# Compounds identified in leaves of sweet orange trees from Florida orchards

Leaves were collected from sweet orange (Citrus sinensis) trees in orchards across central and South Florida and extracted with ethanol. The sampled trees include 'survivor' trees, which declined only modestly from year to year compared with other infected trees. Compounds were recognized by matching their fragment spectra against reference libraries.

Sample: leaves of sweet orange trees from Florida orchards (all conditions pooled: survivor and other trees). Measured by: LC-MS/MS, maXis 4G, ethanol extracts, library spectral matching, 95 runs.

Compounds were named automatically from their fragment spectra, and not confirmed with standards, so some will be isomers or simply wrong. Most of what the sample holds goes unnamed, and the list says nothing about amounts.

| metabolite | runs found in |
| --- | --- |
| Feruloylputrescine | 82/95 |
| Tyrosine | 53/95 |
| Feruloylagmatine | 41/95 |
| Xanthoxylin | 30/95 |
| Vicenin 2 | 12/95 |
| Phenylacetylaspartic acid | 9/95 |
| Phenylacetylglutamic acid | 7/95 |
| Isosakuranetin | 6/95 |
| Phenylalanine | 6/95 |
| 5-Demethylnobiletin | 5/95 |

Several names are typical of citrus, including the flavanone isosakuranetin, the flavone C-glycoside vicenin 2 and the polymethoxylated flavone 5-demethylnobiletin, alongside hydroxycinnamic amides such as feruloylputrescine and feruloylagmatine. Phenylacetylaspartic and phenylacetylglutamic acids are amino acid conjugates of the plant auxin phenylacetic acid.